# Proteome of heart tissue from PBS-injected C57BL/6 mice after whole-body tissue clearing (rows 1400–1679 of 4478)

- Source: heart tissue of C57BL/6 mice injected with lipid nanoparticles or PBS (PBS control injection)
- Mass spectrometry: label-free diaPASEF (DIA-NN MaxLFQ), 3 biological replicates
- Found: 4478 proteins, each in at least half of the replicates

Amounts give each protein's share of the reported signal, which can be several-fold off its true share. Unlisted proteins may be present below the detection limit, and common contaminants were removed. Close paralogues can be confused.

- Dpm1	74 ppm
- Emc3	73 ppm
- Taldo1	73 ppm
- Lnpep	73 ppm
- Prodh	73 ppm
- Commd4	73 ppm
- Hpd	73 ppm
- Gphn	73 ppm
- Lcp1	73 ppm
- Nrap	72 ppm
- Drg2	72 ppm
- Cpa1	72 ppm
- Ptcd3	72 ppm
- Asb2	72 ppm
- Mtco2	72 ppm
- Itih2	72 ppm
- Ephx1	72 ppm
- Acp1	72 ppm
- Rpl12	72 ppm
- Pabpc4	72 ppm
- Dhrs7b	72 ppm
- Ctrb1	72 ppm
- Mrps23	72 ppm
- Metap1	72 ppm
- Dhx32	72 ppm
- Hpcal1	72 ppm
- Sf3b1	72 ppm
- Tmem177	72 ppm
- Epb41l2	72 ppm
- Rab12	72 ppm
- Tardbp	72 ppm
- Iars1	72 ppm
- Rdh14	72 ppm
- 2310061I04Rik	72 ppm
- Sardh	72 ppm
- Utrn	72 ppm
- Eef1b	71 ppm
- Vtn	71 ppm
- Mat1a	71 ppm
- Aldh7a1	71 ppm
- Mrpl28	71 ppm
- Eftud2	71 ppm
- Hsd17b13	71 ppm
- Mpv17	71 ppm
- Mpst	71 ppm
- Mlec	71 ppm
- Abcf1	71 ppm
- Wars1	71 ppm
- Alg10b	71 ppm
- Sec31a	70 ppm
- Arcn1	70 ppm
- Ppcs	70 ppm
- Sms	70 ppm
- Tomm70	70 ppm
- Hspbp1	70 ppm
- Serpina1a/Serpina1c	70 ppm
- Vwa1	70 ppm
- Smok3c	70 ppm
- Dmbt1	70 ppm
- H2bc21	70 ppm
- Stx8	70 ppm
- Filip1	70 ppm
- Ppp6r3	70 ppm
- Dnajc30	70 ppm
- Rhog	70 ppm
- Slc25a1	70 ppm
- Phldb1	69 ppm
- Gsta3	69 ppm
- Afdn	69 ppm
- Elob	69 ppm
- Psma3	69 ppm
- Ergic1	69 ppm
- Xpo1	69 ppm
- Vps36	69 ppm
- Homer2	69 ppm
- Sec24c	69 ppm
- Tecrl	69 ppm
- Sf3b3	69 ppm
- Smarcc1/Smarcc2	68 ppm
- Gtf2i	68 ppm
- Coro1c	68 ppm
- Cyp2a4/Cyp2a5	68 ppm
- Mylk	68 ppm
- Rer1	68 ppm
- Cd93	68 ppm
- Lpp	68 ppm
- Nadk2	68 ppm
- Hccs	68 ppm
- Dpysl3	68 ppm
- Rplp2	68 ppm
- Naa15	68 ppm
- Trmu	68 ppm
- Mat2b	68 ppm
- Anxa1	68 ppm
- Picalm	68 ppm
- Thnsl2	68 ppm
- Mars1	68 ppm
- Nudt21	68 ppm
- Slk	68 ppm
- Sympk	68 ppm
- Ptcd2	68 ppm
- Ap1b1/Ap2b1	68 ppm
- Vac14	68 ppm
- Ahsa1	67 ppm
- Slc12a2	67 ppm
- Sec61a1	67 ppm
- Ruvbl1	67 ppm
- Mypn	67 ppm
- Nt5dc2	67 ppm
- Dhx9	67 ppm
- Aldh1l2	67 ppm
- A2m	67 ppm, found in 2 of 3
- Dnajc7	67 ppm
- Edc4	67 ppm
- Appl1	67 ppm
- Pgp	67 ppm
- Slc12a6/Slc12a4	67 ppm
- Tbca	67 ppm
- Rbbp9	67 ppm
- Hars1	67 ppm
- Apobec2	67 ppm
- Mipep	67 ppm
- Ddx23	67 ppm
- Tmem161a	67 ppm
- Commd2	66 ppm
- Trim7	66 ppm
- Dsc2	66 ppm
- Steap3	66 ppm
- Sorbs3	66 ppm
- Impdh2	66 ppm
- Caskin2	66 ppm
- Nars2	66 ppm
- Nfix	66 ppm
- Dctn3	66 ppm
- Ubtf	66 ppm
- Mrpl55	66 ppm
- Mogs	66 ppm
- Copg2	66 ppm
- Rad23b	66 ppm
- Fcgbp	66 ppm
- Aco1	65 ppm
- Tmem109	65 ppm
- Atp13a1	65 ppm
- Mttp	65 ppm
- Aldh3a2	65 ppm
- Col14a1	65 ppm
- Dnaja1	65 ppm
- Gnas	65 ppm
- Ndufaf5	65 ppm
- Timm10	65 ppm
- Comtd1	64 ppm
- Col11a2	64 ppm
- Pals2	64 ppm
- Comt	64 ppm
- Tppp3	64 ppm
- Snx2	64 ppm
- Mrps30	64 ppm
- Actn3	64 ppm
- Nars1	64 ppm
- Zfp764	64 ppm
- Lpgat1	64 ppm
- Rdh7	64 ppm
- Abcb10	64 ppm
- Mrpl53	64 ppm
- Rhot1	64 ppm
- Clca1	64 ppm
- Anp32b	63 ppm
- Suox	63 ppm
- Faf1	63 ppm
- Ccdc51	63 ppm
- Parl	63 ppm
- Pxmp2	63 ppm
- Rabgap1l	63 ppm
- Snrpd1	63 ppm
- Arpin	63 ppm
- Emc6	63 ppm
- Myg1	63 ppm
- Rbm24/Rbm38	63 ppm
- Mybpc2	63 ppm
- Chd4	63 ppm
- Psmd4	63 ppm
- Ctbp1	63 ppm
- Maoa	63 ppm
- Pds5b	63 ppm
- Hspa4l	62 ppm
- Uroc1	62 ppm
- Arpc3	62 ppm
- Golga4	62 ppm
- Pacs1	62 ppm
- Ehhadh	62 ppm
- Skp1	62 ppm
- Ppa1	62 ppm
- Bles03	62 ppm
- Eif3j1/Eif3j2	62 ppm
- Psmd13	62 ppm
- Cmya5	62 ppm
- Ube2z	62 ppm
- Clasp1	62 ppm
- Mcam	62 ppm
- Eif2s2	62 ppm
- Stxbp1	62 ppm
- Kgd4	62 ppm
- Eps15l1	62 ppm
- Tmem205	62 ppm
- Nup93	62 ppm
- Gadd45gip1	61 ppm
- Mecp2	61 ppm
- Gpcpd1	61 ppm
- Cep131	61 ppm
- Mrps28	61 ppm
- Pfdn6	61 ppm
- Get3	61 ppm
- Rps17	61 ppm
- Mrpl13	61 ppm
- Nt5c3b	61 ppm
- Apoe	61 ppm
- Cyp2c29	60 ppm
- Uba1	60 ppm
- Prps2	60 ppm
- Elac2	60 ppm
- Fry	60 ppm
- Pgs1	60 ppm
- Prpf40a	60 ppm
- Lmod2	60 ppm
- Atp6v1b2	60 ppm
- Popdc2	60 ppm
- Cul4a	60 ppm
- Fxr1	60 ppm
- Dock9	60 ppm
- Egln1	60 ppm
- Trappc3	60 ppm
- Sdhaf4	60 ppm
- Pfn2	60 ppm
- Itprip	60 ppm
- Tmx4	60 ppm
- Fbxo40	60 ppm
- Arhgef5	60 ppm
- Ank3	60 ppm
- Ppp1r12c	60 ppm
- Stom	60 ppm
- Bud31	59 ppm
- Edf1	59 ppm
- Ldah	59 ppm
- Ostf1	59 ppm
- Upf1	59 ppm
- Ppp1cc	59 ppm
- Tmem38a	59 ppm
- Sh3kbp1	59 ppm
- Septin11	59 ppm
- Pcbd1	59 ppm
- Dars2	59 ppm
- Cpne3	59 ppm
- Pcyt1a	59 ppm
- Sgpl1	59 ppm
- Trappc5	59 ppm
- Mbnl2/Mbnl1	59 ppm
- Rragc	59 ppm
- Eif2s1	59 ppm
- Myo1b	59 ppm
- Gfm2	59 ppm
- Rpl30	58 ppm
- Crip2	58 ppm
- Pus1	58 ppm
- Pex14	58 ppm
- Tns2	58 ppm
- Srrt	58 ppm
- Arf2	58 ppm
- Rnf114	58 ppm
- Usp4	58 ppm
- Psmb3	58 ppm
- Cbx3	58 ppm
- Sync	58 ppm
- Vps35l	58 ppm
- Mpo	58 ppm
- Yme1l1	58 ppm
- Stx5	58 ppm
- Cope	58 ppm
- Nap1l4	58 ppm
- Cyfip1	58 ppm
- Ecpas	58 ppm